# XP_017272319.1, peroxiredoxin-2, Kryptolebias marmoratus

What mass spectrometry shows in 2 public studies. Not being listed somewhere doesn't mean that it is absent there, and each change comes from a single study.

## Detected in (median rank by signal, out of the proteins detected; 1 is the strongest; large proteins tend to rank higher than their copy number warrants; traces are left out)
  gonad: no. 25 of 370 (1 study)
  liver: no. 61 of 800 (1 study)
  brain: no. 93 of 810 (1 study)
  forebrain: no. 200 of 1200 (1 study)